== Mus musculus Gripap1 (GRIP1-associated protein 1) ==

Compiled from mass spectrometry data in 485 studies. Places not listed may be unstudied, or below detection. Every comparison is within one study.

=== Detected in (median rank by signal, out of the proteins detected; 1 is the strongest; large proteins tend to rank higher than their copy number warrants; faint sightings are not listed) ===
- thalamus | rank 610 of 8800 (1 study)
- reticulocytes | rank 380 of 2500 (1 study)
- round spermatids | rank 590 of 5200 (1 study)
- frontal cortex | rank 610 of 5400 (2 studies, 390 to 830)
- tendon | rank 420 of 2300 (1 study)
- cortical neurons (Mus musculus with West Nile virus) | rank 720 of 4800 (1 study)
- cultured hippocampal neurons | rank 760 of 4400 (1 study)
- B cells | rank 900 of 6000 (3 studies, 880 to 1500)
- olfactory bulb | rank 800 of 4800 (2 studies, 780 to 820)
- mini-oocytes | rank 960 of 6000 (1 study)
- striatum | rank 920 of 5400 (8 studies, middle half 790 to 1200)
- forebrain | rank 1100 of 7600 (1 study)
- prefrontal cortex | rank 1000 of 5600 (4 studies, 710 to 1400)
- renal proximal tubule cells | rank 680 of 2000 (1 study)
- RAW264.7 cells | rank 1100 of 4900 (5 studies, 410 to 1900)
- MIN6 cells | rank 1200 of 5600 (2 studies, 950 to 1400)
- spleen B cells | rank 1200 of 5900 (2 studies, 1000 to 1400)
- activated CD4+ T cells | rank 1100 of 4600 (2 studies, 800 to 1400)
- cerebral cortex | rank 1100 of 4800 (14 studies, middle half 1000 to 1500)
- peritoneal exudate cells | rank 1200 of 4700 (1 study)
- midbrain | rank 1200 of 5100 (1 study)
- embryo head | rank 1500 of 7400 (1 study)
- diaphragm | rank 1400 of 6100 (1 study)
- naive CD4+ T cells | rank 1200 of 4200 (2 studies, 1100 to 1300)
- hippocampus | rank 1200 of 4300 (39 studies, middle half 790 to 1600)
- activated B cells | rank 1700 of 7800 (2 studies, 1500 to 1900)
- calvarial osteoblasts | rank 1300 of 4800 (1 study)
- B16 cells | rank 1400 of 5600 (1 study)
- B16-F10 cells | rank 1700 of 7400 (1 study)
- immortalized macrophages | rank 1100 of 3400 (2 studies, 990 to 1300)
- bone marrow neutrophils | rank 1200 of 4000 (3 studies, 1200 to 2100)
- cortical GFP-negative cells | rank 1100 of 3200 (1 study)
- brain | rank 1300 of 4400 (46 studies, middle half 800 to 1800)
- cerebellum | rank 1500 of 5500 (9 studies, middle half 800 to 2000)
- glomeruli | rank 2000 of 9700 (1 study)
- mast cells | rank 1700 of 6600 (1 study)
- blood myeloid cells | rank 1600 of 6000 (1 study)
- Purkinje cells | rank 1100 of 2600 (1 study)
- peritoneal mast cells | rank 1500 of 4700 (1 study)
- hippocampal slice culture | rank 930 of 1800 (1 study)
- RAW264.7 cells (Mus musculus with Streptococcus suis) | rank 1200 of 2800 (1 study)
- dorsal root ganglion | rank 2000 of 7900 (3 studies, 600 to 2400)
- skin fibroblasts | rank 1600 of 5400 (1 study)
- lung neutrophils | rank 1400 of 4000 (2 studies, 1300 to 1600)
- hippocampal CA pyramidal cell layer | rank 1400 of 3800 (1 study)
- corpus callosum | rank 1700 of 5100 (2 studies, 1400 to 1900)
- dorsal root ganglion macrophages | rank 1000 of 1900 (1 study)
- colon epithelial cells | rank 2000 of 7300 (2 studies, 1900 to 2200)
- Th2 cells | rank 2000 of 7200 (2 studies, 1300 to 2600)
- Hepa 1-6 cells | rank 2100 of 7800 (1 study)
- activated splenocytes | rank 1700 of 5000 (1 study)
- dentate gyrus | rank 1500 of 3800 (2 studies, 1200 to 1800)
- pancreatic islets | rank 1900 of 5900 (5 studies, 360 to 3000)
- MutuDC cells | rank 2000 of 6400 (1 study)
- hypothalamus | rank 1900 of 6200 (6 studies, 900 to 2700)
- spinal cord macrophages | rank 2300 of 8400 (1 study)
- neural retina | rank 2000 of 6200 (2 studies, 1500 to 2500)
- fetal liver HSPCs | rank 1500 of 3300 (1 study)
- peritoneal macrophages | rank 2100 of 6800 (1 study)
- liver sinusoidal endothelial cells | rank 2100 of 6500 (1 study)
- primary neurons | rank 2500 of 9200 (1 study)
- cortex | rank 1300 of 2500 (3 studies, 1100 to 1500)
- gonadal adipose tissue | rank 2100 of 6400 (1 study)
- jejunum | rank 2300 of 7600 (2 studies, 1100 to 3500)
- heart left ventricle | rank 1900 of 5000 (3 studies, 1500 to 2200)
- retina | rank 1800 of 4500 (9 studies, middle half 1200 to 2200)
- immortalized bone marrow-derived macrophages | rank 1800 of 4400 (5 studies, 980 to 3200)
- glomerulus | rank 2100 of 6100 (3 studies, 1800 to 2700)
- nucleus accumbens | rank 1600 of 3600 (2 studies, 1000 to 2200)
- bone marrow-derived macrophages | rank 2000 of 5600 (10 studies, middle half 1100 to 2400)
- ventral tegmental area | rank 1500 of 3200 (1 study)
- hippocampal neurons | rank 2300 of 7300 (2 studies, 2200 to 2400)
- visceral adipose tissue | rank 2200 of 6300 (2 studies, 2000 to 2400)
- mixed forebrain culture | rank 1600 of 3300 (1 study)
- preosteoclasts | rank 2100 of 5600 (1 study)
- medial prefrontal cortex | rank 1400 of 2400 (1 study)
- neural stem cells | rank 2300 of 6500 (2 studies, 770 to 3800)
- Hoxb8-derived macrophages | rank 2000 of 5100 (2 studies, 1600 to 2500)
- N9 microglia | rank 2300 of 6300 (1 study)
- spleen | rank 2300 of 6600 (11 studies, middle half 1800 to 3200)
- synovial fluid cells | rank 1600 of 3100 (1 study)
- full-grown oocytes | rank 1900 of 4200 (1 study)
- liver | rank 2100 of 5400 (52 studies, middle half 1600 to 3100)
- dentate gyrus granule cell layer | rank 1800 of 3700 (1 study)
- leukemia stem cells | rank 2200 of 6100 (2 studies, 1300 to 3100)
- glomerular endothelial cells | rank 1900 of 4000 (1 study)
- cortical neurons | rank 2200 of 5800 (6 studies, 330 to 3100)
- subcutaneous adipose tissue | rank 2300 of 6200 (2 studies, 2100 to 2500)
- alveolar macrophages | rank 1900 of 4000 (1 study)
- neocortex | rank 2200 of 5100 (1 study)
- liver endothelial cells | rank 2000 of 4100 (1 study)
- large intestine | rank 2700 of 7300 (1 study)
- inhibitory forebrain neurons | rank 1900 of 3800 (1 study)
- forebrain excitatory neurons | rank 2100 of 4700 (1 study)
- podocytes | rank 2300 of 5500 (2 studies, 2100 to 2600)
- bone marrow | rank 2500 of 6200 (3 studies, 1800 to 4900)
- blood progenitor cells | rank 2900 of 8300 (1 study)
- microglia | rank 2500 of 6100 (8 studies, middle half 2000 to 2800)
- heart | rank 2200 of 4600 (17 studies, middle half 1800 to 3100)
- lung tumor | rank 2300 of 5000 (2 studies, 2100 to 2400)
- embryonic fibroblasts | rank 2600 of 6600 (14 studies, middle half 1600 to 3800)
- marginal zone B cells | rank 2300 of 4900 (1 study)
- splenic marginal zone B cells | rank 2300 of 4900 (1 study)
- cortical cultures (Mus musculus with Human alphaherpesvirus 1) | rank 2100 of 4100 (1 study)
- small intestine | rank 2500 of 6000 (2 studies, 1900 to 3100)
- embryonic cerebral cortex | rank 2600 of 6200 (2 studies, 2500 to 2600)
- lung | rank 2500 of 6000 (16 studies, middle half 2100 to 3900)
- bone marrow inflammatory monocytes | rank 2700 of 6700 (1 study)
- brown adipose tissue | rank 2400 of 5300 (4 studies, 1600 to 3000)
- fibroblasts | rank 2900 of 7900 (1 study)
- intestine | rank 2900 of 7600 (3 studies, 1900 to 4200)
- intestinal crypts | rank 2100 of 4100 (1 study)
- bone marrow-derived dendritic cells | rank 1800 of 2900 (2 studies, 1500 to 2100)
- femur | rank 2700 of 6200 (1 study)
- spinal cord | rank 2000 of 3500 (3 studies, 1900 to 2300)
- E0771 cells | rank 2600 of 6000 (1 study)
- cultured microglia | rank 2900 of 7000 (1 study)
- pancreas | rank 2900 of 7400 (2 studies, 2800 to 3100)
- right atrium | rank 2500 of 5500 (2 studies, 1700 to 3300)
- paw skin | rank 2800 of 6900 (2 studies, 2600 to 3000)
- CD4+ T cells | rank 2900 of 7100 (6 studies, 1900 to 4200)
- Paneth cells (Mus musculus with Salmonella enterica) | rank 2300 of 4600 (1 study)
- spinal cord stem cell cultures | rank 2400 of 4900 (1 study)
- macrophages | rank 2600 of 5500 (2 studies)
- primary hepatocytes | rank 2500 of 4900 (2 studies, 1700 to 3200)
- left atrium | rank 2500 of 5300 (2 studies, 1800 to 3300)
- neuroblastoma tumor | rank 3200 of 8200 (2 studies, 2600 to 3800)
- Paneth cells | rank 2400 of 4600 (1 study)
- skeletal muscle | rank 2200 of 3700 (7 studies, 920 to 4900)
- cortico-hippocampal neurons | rank 2200 of 3800 (1 study)
- lung fibroblasts | rank 3000 of 7100 (1 study)
- morula | rank 2400 of 4300 (2 studies, 1800 to 2900)
- hepatocytes | rank 3100 of 7600 (3 studies, 750 to 4600)
- cortical cultures | rank 2300 of 4200 (1 study)
- splenic red pulp macrophages | rank 2900 of 6400 (1 study)
- spinal cord neural stem cells | rank 2700 of 5400 (1 study)
- Hoxb8-derived neutrophils | rank 2300 of 3900 (1 study)
- kidney glomerulus | rank 3400 of 8800 (1 study)
- Ba/F3 cells | rank 2800 of 5700 (1 study)
- Neuro-2a cells | rank 3100 of 7200 (2 studies, 2500 to 3800)
- pelvis | rank 2900 of 6100 (1 study)
- AML cells | rank 2800 of 5600 (1 study)
- BV-2 cells | rank 3200 of 7100 (2 studies, 2500 to 3900)
- AML12 cells | rank 2400 of 4100 (3 studies, 2200 to 2900)
- sciatic nerve | rank 3100 of 6700 (4 studies, 1900 to 3200)
- muscle | rank 2300 of 3500 (1 study)
- kidney | rank 2900 of 5800 (16 studies, middle half 2200 to 3300)
- mesangial cells | rank 2300 of 3500 (1 study)
- bEnd.3 cells | rank 2800 of 5300 (2 studies, 2500 to 3100)
- muscle-tendon junction | rank 2200 of 3400 (1 study)
- left ventricle | rank 2700 of 4900 (4 studies, 1500 to 3700)
- right ventricle | rank 2700 of 4900 (3 studies, 1700 to 2700)
- oocytes | rank 2700 of 4700 (2 studies, 1900 to 3400)
- GT1-7 cells | rank 2400 of 3700 (1 study)
- forearm bone | rank 3100 of 6400 (1 study)
- iKras PDAC cells | rank 2800 of 5100 (1 study)
- kidney tubules | rank 3100 of 6100 (2 studies, 2500 to 3700)
- C2C12 cells | rank 3400 of 7200 (1 study)
- tenocytes | rank 3200 of 6200 (1 study)
- natural killer cells | rank 2700 of 4600 (1 study)
- soleus muscle | rank 2800 of 4800 (1 study)
- naive CD8+ T cells | rank 2800 of 4700 (2 studies, 2200 to 3300)
- blood basophils | rank 2400 of 3700 (1 study)
- lymph node T cells | rank 3400 of 7000 (1 study)
- calvaria | rank 2700 of 4600 (1 study)
- bone marrow monocytes | rank 2600 of 4100 (1 study)
- quadriceps muscle | rank 2800 of 4700 (2 studies, 2000 to 3500)
- CD8+ T cells | rank 3300 of 6700 (11 studies, middle half 2400 to 3700)
- circle of Willis | rank 2600 of 4000 (1 study)
- brain endothelial cells | rank 2900 of 4900 (4 studies, 1900 to 3900)
- pericytes | rank 2900 of 5000 (1 study)
- cortical astrocytes | rank 3300 of 6500 (1 study)
- NIH-3T3 cells | rank 2900 of 4900 (3 studies, 2700 to 4400)
- cancer-associated fibroblasts | rank 3100 of 5500 (1 study)
- epididymal white adipose tissue | rank 3100 of 5500 (4 studies, 2300 to 4200)
- NSC-34 cells | rank 3300 of 6300 (1 study)
- IMG microglial cells | rank 3800 of 7700 (2 studies, 2900 to 4600)
- astrocytes | rank 3600 of 6800 (2 studies, 3000 to 4200)
- pancreatic cancer cells | rank 3700 of 7100 (1 study)
- spermatogonia | rank 3900 of 7300 (1 study)
- BMA3.1A7 cells | rank 3500 of 5500 (1 study)
- skin | rank 3400 of 5400 (2 studies, 1600 to 5200)
- cytotoxic T cells | rank 3800 of 6600 (5 studies, 1700 to 4400)
- Th17 cells | rank 3700 of 6000 (1 study)
- gonadal white adipocytes | rank 4200 of 7600 (1 study)
- thoracic aorta | rank 4300 of 7900 (1 study)
- adipose tissue | rank 3900 of 6500 (1 study)
- T cells | rank 4000 of 6800 (2 studies, 3400 to 4600)
- stomach | rank 4300 of 7700 (3 studies, 2700 to 5000)
- proximal colon | rank 3800 of 5900 (1 study)
- pancreatic cancer organoids | rank 3500 of 5100 (1 study)
- distal colon | rank 3900 of 6000 (1 study)
- embryonic stem cells | rank 4100 of 6400 (2 studies, 2800 to 5300)
- subcutaneous white adipose tissue | rank 3900 of 6100 (3 studies, 1900 to 4000)
- J774A.1 cells | rank 3900 of 5900 (1 study)
- hepatoma cells | rank 4800 of 8600 (1 study)
- mammary xenograft tumor (Homo sapiens with Mus musculus) | rank 4700 of 8100 (1 study)
- ovary | rank 4300 of 6900 (2 studies, 3700 to 5000)
- hematopoietic progenitor cells | rank 4300 of 6600 (1 study)
- ileum | rank 4100 of 6100 (1 study)
- head | rank 4000 of 5800 (1 study)
- colon | rank 4800 of 8200 (4 studies, 2100 to 5200)
- ML-1 cells | rank 4400 of 7000 (1 study)
- thymus | rank 4700 of 7800 (3 studies, 2200 to 5000)
- somites | rank 4600 of 7500 (1 study)
- posterior presomitic mesoderm | rank 4800 of 7400 (1 study)
- anterior presomitic mesoderm | rank 5000 of 7500 (1 study)
- testis | rank 6400 of 9600 (2 studies, 5900 to 7000)

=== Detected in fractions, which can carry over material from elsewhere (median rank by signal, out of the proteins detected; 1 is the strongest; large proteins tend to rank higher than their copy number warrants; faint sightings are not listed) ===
- striatum synaptosomes, synaptosomes | rank 340 of 2500 (1 study)
- cerebral cortex, synaptoneurosomes | rank 700 of 8600 (1 study)
- hippocampus, synaptosomes | rank 810 of 4800 (3 studies, 780 to 2100)
- cerebral cortex, cytosol | rank 1200 of 8200 (1 study)
- hippocampus, cytosol | rank 1200 of 7800 (1 study)
- bone marrow neutrophils, neutrophil extracellular traps | rank 1000 of 4600 (1 study)
- brain, synaptoneurosomes | rank 1000 of 4300 (1 study)
- liver, post-nuclear supernatant | rank 1000 of 3800 (1 study)
- brain and spinal cord, myelin | rank 1200 of 4400 (1 study)
- primary myoblasts, cytoplasm | rank 1100 of 3800 (1 study)
- spinal cord, insoluble fraction | rank 1100 of 3800 (1 study)
- cerebral cortex, synaptosomes | rank 1400 of 6400 (2 studies, 910 to 2000)
- heart left ventricle, soluble fraction | rank 1100 of 3800 (1 study)

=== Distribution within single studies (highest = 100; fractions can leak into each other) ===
- spleen 100, thymus 48
- BV-2 cells 100, cultured microglia 63, microglia 47
- brain 100, kidney 52, liver 50
- brain 100, kidney 66, heart 64, subcutaneous white adipose tissue 60, down to stomach 38
- fractions of neural stem cells: cytosol 100, whole 61, nucleus 21

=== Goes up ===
- rapamycin vs no rapamycin, both with anti-IgM + anti-CD40 + IL-4 [primary B cells from mouse lymph nodes, activated in culture]: 2× (n=3)
- medium from Atg7 knockout adipocytes vs medium from wild type adipocytes, both on high-fat diet [medium conditioned for 24 h by gonadal white adipose tissue adipocytes from high-fat-diet-fed mice]: 1.9× (n=4)
- day 4 neutrophils vs day 0 progenitors, control cells [neutrophils differentiated from mouse Hoxb8 cells for 4 days vs mouse Hoxb8 cell-derived progenitors, before differentiation]: 3.3× (n=3)
- differentiated enterocyte-like state (Wnt inhibition with IWP-2) vs crypt-like state (Wnt stimulation with CHIR99021) [mini-gut organoids grown from mouse Lgr5+ intestinal stem cells in Matrigel]: 1.8× (n=3)
- differentiated (Wnt inhibition, IWP-2) vs crypt-like (Wnt stimulation, CHIR99021) [mini-gut organoids grown in Matrigel from mouse Lgr5+ intestinal stem cells]: 1.9× (n=3)
- ethanol vs untreated, in wild-type cells [mouse kidney medullary (KM) cells]: quantified only in WT EtOH (n=3)
- ethanol vs untreated, in Bbs4 knockout cells [mouse kidney medullary (KM) cells]: quantified only in Bbs4 KO EtOH (n=3)
- postnatal day 30 vs postnatal day 1, wild type [whole lenses of postnatal day 30 C57BL/6J mice vs whole lenses of postnatal day 1 C57BL/6J mice]: 3.4× (n=3)
- 4F mini-oocytes (day 21) vs in vivo fully grown oocytes [oocyte-like cells (mini-oocytes) induced in culture from mouse embryonic stem cells vs fully grown oocytes collected from ovaries of mice]: 3.5× (n=3)
- 8F mini-oocytes (day 21) vs in vivo fully grown oocytes [oocyte-like cells (mini-oocytes) induced in culture from mouse embryonic stem cells vs fully grown oocytes collected from ovaries of mice]: 2.6× (n=3)
- valinomycin vs vehicle [mouse NIH-3T3 fibroblasts]: quantified only in Valinomycin (n=3)
- postnatal day 5 vs day 2 [oocytes isolated from mouse ovaries]: 2.5× (n=6)

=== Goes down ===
- LPS + IL-4 stimulation vs naive [primary B cells from mouse lymph nodes, activated in culture]: 2.1× (n=3)
- activated vs naive [primary B cells from mouse lymph nodes]: 1.7× (n=3)
- LPS and IL-4 (24 h) vs naive [CD19+ B cells sorted from lymph nodes of adult C57BL/6 mice]: 1.5× (n=3)
- TLR9 ligand added vs none, in wild-type B cells stimulated with anti-IgM and anti-CD40 [splenic CD23+ B cells from mice, purified and stimulated in vitro]: 1.7× (n=4)
- TLR9 ligand added vs none, in Rock1 knockout B cells stimulated with anti-IgM and anti-CD40 [splenic CD23+ B cells from mice, purified and stimulated in vitro]: 1.6× (n=4)
- anti-CD40 (40 h) vs naive [B cells purified from lymph nodes of adult C57BL/6 mice]: 1.7× (n=3)
- anti-CD40 + IL-4 (40 h) vs naive [B cells purified from lymph nodes of adult C57BL/6 mice]: 3.2× (n=3)
- anti-IgM (40 h) vs naive [B cells purified from lymph nodes of adult C57BL/6 mice]: 2.9× (n=3)
- anti-IgM + anti-CD40 (40 h) vs naive [B cells purified from lymph nodes of adult C57BL/6 mice]: 3.7× (n=3); this study has 2 more such comparisons
- CD3/CD28 stimulation for 48 h vs not stimulated, Foxk1 knockout [CD8+ T cells from wild-type mice]: 1.7× (n=4)
- wild-type C. rodentium-attached cells (6 dpi) vs uninfected [EpCAM+ colonic epithelial cells sorted from distal colon of C57BL/6 mice]: 1.5× (n=3)
- CRM12 C. rodentium-attached cells (6 dpi) vs uninfected [EpCAM+ colonic epithelial cells sorted from distal colon of C57BL/6 mice]: 1.5× (n=3)
- CYLD-deficient vs wild-type, day 3 of reprogramming [mouse embryonic fibroblasts and early iPSC colonies during reprogramming with Yamanaka factors]: 1.9× (n=3)
- CYLD-deficient vs wild-type, day 4 of reprogramming [mouse embryonic fibroblasts and early iPSC colonies during reprogramming with Yamanaka factors]: 2.2× (n=3)
- 24 h 2D culture of primary hepatocytes vs whole liver [primary hepatocytes isolated from liver of adult male C57BL/6NTac mice and 2D-cultured vs liver of adult male C57BL/6NTac mice]: 3.6× (n=8)
- old vs young [back skin of mice]: 1.4× (n=4)

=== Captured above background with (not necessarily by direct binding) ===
- TH-Cre;Rosa26-TurboID biotinylated-protein pull-down vs wild-type without TurboID [streptavidin pull-downs from brainstem of adult mice]: quantified only in TurboID mice (n=3)
- KLF5 antibody pull-down vs IgG control [anti-KLF5 and control IgG immunoprecipitations from mouse E14 embryonic stem cells]: quantified only in ESC KLF5 (n=3)
- TMEM192-3xHA anti-HA LysoIP vs untagged background, cells expressing human APOE3 [anti-HA lysosome immunoprecipitates from mouse Neuro-2a neuroblastoma cells]: 510× (n=3)
- poly(A:U) vs poly(U) [nucleic acid affinity pull-downs from lysates of mouse RAW 264.7 macrophages]: 78× (n=4)
- KLF5 antibody pull-down vs IgG control [anti-KLF5 and control IgG immunoprecipitations from mouse trophoblast stem cells]: quantified only in TSC KLF5 (n=3)

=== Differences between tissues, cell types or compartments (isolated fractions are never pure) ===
- isolated brain endothelial cells vs full brain tissue [Mus musculus]: 2× lower (n=4)
- GFP-positive interneurons vs GFP-negative cells, both from sham mice [Mus musculus]: 3.9× lower (n=6)
- GFP-positive interneurons vs GFP-negative cells, both sham [Mus musculus]: 3.8× higher (n=6)
- distal vs proximal colon epithelium [Mus musculus]: 1.6× lower (n=4)
- kidney vs brain [Mus musculus]: 1.9× lower (n=2)
- kidney vs liver, ZT7 [Mus musculus nuclear extract]: 1.6× higher (n=3)
- Lgr5-high cells vs Lgr5-low cells [Mus musculus]: 1.8× higher (n=12)
- liver vs brain [Mus musculus]: 2× lower (n=2)
- mesangial cells vs endothelial cells [Mus musculus]: 1.8× lower (n=5)
- nucleus vs whole cell input [mouse neural stem cells]: 2.9× lower (n=4)
- nucleus vs cytosol [mouse neural stem cells]: 4.8× lower (n=4)
- thymus vs spleen [Mus musculus]: 2.4× lower (n=3)

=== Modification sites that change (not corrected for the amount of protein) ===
- S616 phosphorylation (Q8VD04): insulin (100 nM, 10 min) vs no insulin, in control cells [mouse 3T3-L1 adipocytes differentiated in culture]: 3.3× higher (n=6)
- S620 phosphorylation (Q8VD04): insulin (100 nM, 10 min) vs no insulin, in control cells [mouse 3T3-L1 adipocytes differentiated in culture]: 11× higher (n=6)
- S620 phosphorylation (Q8VD04): insulin (100 nM, 10 min) vs no insulin, in TNF-treated cells [mouse 3T3-L1 adipocytes differentiated in culture]: 4.5× higher (n=4)
- S620 phosphorylation (Q8VD04): insulin (100 nM, 10 min) vs no insulin, in MPQ-treated cells [mouse 3T3-L1 adipocytes differentiated in culture]: 15× higher (n=4)
- S620 phosphorylation (Q8VD04): insulin (100 nM, 10 min) vs no insulin, in antimycin A-treated cells [mouse 3T3-L1 adipocytes differentiated in culture]: 8.2× higher (n=4)
- S620 phosphorylation (Q8VD04): dexamethasone vs untreated, both insulin-stimulated [mouse 3T3-L1 adipocytes differentiated in culture]: 1.7× lower (n=4)
- S630 phosphorylation (Q8VD04): chronic insulin vs untreated, both insulin-stimulated [mouse 3T3-L1 adipocytes differentiated in culture]: 7.6× higher (n=4)
- S630 phosphorylation (Q8VD04): TNF vs untreated, both insulin-stimulated [mouse 3T3-L1 adipocytes differentiated in culture]: 2.8× higher (n=4)
- S631 phosphorylation (Q8VD04): chronic insulin vs untreated, both insulin-stimulated [mouse 3T3-L1 adipocytes differentiated in culture]: 5.3× higher (n=4)
- S631 phosphorylation (Q8VD04): EPO vs untreated, wild-type JAK2 [mouse Ba/F3 pro-B cells expressing JAK2]: 1.9× lower (n=4)
- S631 phosphorylation (Q8VD04): ruxolitinib and EPO vs EPO alone, wild-type JAK2 [mouse Ba/F3 pro-B cells expressing JAK2]: 2.6× higher (n=4)
- S631 phosphorylation (Q8VD04): Ybx1 shRNA knockdown vs non-targeting shRNA [mouse Ba/F3 pro-B cells expressing JAK2 V617F]: 2.7× higher (n=4)
- S631 phosphorylation (Q8VD04): etoposide (0.5 µM, 4 h) vs untreated [mouse embryonic stem cells grown in SILAC medium]: 2.3× higher (n=2)
- S634 phosphorylation (Q8VD04): EPO vs untreated, wild-type JAK2 [mouse Ba/F3 pro-B cells expressing JAK2]: 2× lower (n=4)
- S634 phosphorylation (Q8VD04): ruxolitinib and EPO vs EPO alone, wild-type JAK2 [mouse Ba/F3 pro-B cells expressing JAK2]: 3× higher (n=4)
- S634 phosphorylation (Q8VD04): Ybx1 shRNA knockdown vs non-targeting shRNA [mouse Ba/F3 pro-B cells expressing JAK2 V617F]: 2.1× higher (n=4)
- S653 phosphorylation (Q8VD04): insulin stimulation vs no insulin, both untreated [3T3-L1 adipocytes differentiated in culture from fibroblasts]: 1.6× lower (n=4)
- S653 phosphorylation (Q8VD04): LY2090314 (100 nM, 20 min) vs DMSO [mouse 3T3-L1 adipocytes differentiated in culture]: quantified only in DMSO control (n=4)
- S653 phosphorylation (Q8VD04): ruxolitinib and EPO vs EPO alone, wild-type JAK2 [mouse Ba/F3 pro-B cells expressing JAK2]: 3.2× higher (n=4)
- S653 phosphorylation (Q8VD04): Ybx1 shRNA knockdown vs non-targeting shRNA [mouse Ba/F3 pro-B cells expressing JAK2 V617F]: 2.4× higher (n=4)
- S653 phosphorylation (Q8VD04): 6 h of epiblast-like cell induction vs untreated [mouse embryonic stem cells (E14TG2a) differentiated towards epiblast-like cells]: quantified only in 6 h (n=4)
- S655 phosphorylation (Q8VD04): Ybx1 shRNA knockdown vs non-targeting shRNA [mouse Ba/F3 pro-B cells expressing JAK2 V617F]: 2.9× higher (n=4)
- S657 phosphorylation (Q8VD04): MEK inhibitor vs DMSO [mouse Ba/F3 pro-B cells expressing JAK2 V617F]: 2.1× lower (n=4)
- S657 phosphorylation (Q8VD04): 6 h of epiblast-like cell induction vs untreated [mouse embryonic stem cells (E14TG2a) differentiated towards epiblast-like cells]: quantified only in 6 h (n=4)
- S657 phosphorylation (Q8VD04): 450 mOsm/l medium vs 350 mOsm/l control, both at 37 °C [quiescent primary lung fibroblasts from mice, grown to confluence in culture]: 1.4× lower (n=2)
- S662 phosphorylation (UID77022): 0.1 Gy X-rays vs unirradiated, 0.5 h after irradiation [mouse IB10 embryonic stem cells]: 1.6× lower (n=6)
- S665 phosphorylation (UID77024): 0.1 Gy X-rays vs unirradiated, 0.5 h after irradiation [mouse IB10 embryonic stem cells]: 1.6× lower (n=6)
- T626 phosphorylation (Q8VD04): dexamethasone vs untreated, both unstimulated [mouse 3T3-L1 adipocytes differentiated in culture]: 4.8× higher (n=4)